Title: Rattus norvegicus Mgat4a – Alpha-1,3-mannosyl-glycoprotein 4-beta-N-acetylglucosaminyltransferase A

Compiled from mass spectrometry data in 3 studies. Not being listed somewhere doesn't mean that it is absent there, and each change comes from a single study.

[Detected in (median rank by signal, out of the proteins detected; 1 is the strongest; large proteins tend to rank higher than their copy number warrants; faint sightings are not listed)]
* submandibular gland; #1800 of 4700 (1 study)
* RCS cells; #2000 of 3400 (1 study)
* INS-1E cells; #6600 of 10000 (1 study)